Saccharomyces cerevisiae COX17 (Cytochrome c oxidase copper chaperone)

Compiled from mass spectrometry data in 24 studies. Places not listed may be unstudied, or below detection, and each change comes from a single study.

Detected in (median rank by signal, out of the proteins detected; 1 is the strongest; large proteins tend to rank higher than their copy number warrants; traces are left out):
* colonies; no. 1100 of 2500 (1 study)
* cultured cells; no. 1500 of 3600 (21 studies, middle half 1200 to 1500)

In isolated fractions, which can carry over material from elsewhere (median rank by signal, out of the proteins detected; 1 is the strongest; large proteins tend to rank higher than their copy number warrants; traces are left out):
* cultured cells, mitochondria; no. 340 of 2500 (2 studies, 150 to 530)
* cultured cells, 3,000 g pellet; no. 970 of 3900 (1 study)

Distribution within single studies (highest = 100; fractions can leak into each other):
* fractions of cultured cells: 3,000 g pellet 100, 1,000 g pellet 73, 6,000 g pellet 38, cytosol 17, down to 12,000 g pellet 5

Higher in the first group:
* BY4741 yeast cells; NatA catalytic subunit (naa10) knockout vs wild type, both in synthetic complete medium at 30 °C: 1.8× (n=4)
* BY4741 yeast cells; NatB catalytic subunit (naa20) knockout vs wild type, both in synthetic complete medium at 30 °C: 2× (n=4)
* clarified lysate of Saccharomyces cerevisiae BY4742 cells from log-phase culture; desiccated and rehydrated soluble fraction vs total lysate: 3.4× (n=3)
* whole cells of Saccharomyces cerevisiae strain BY4741; oleate vs glucose as carbon source: 2× (n=4)

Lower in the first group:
* Saccharomyces cerevisiae cells; 2 h recovery vs YPE growth, wild type: 2.5× (n=3)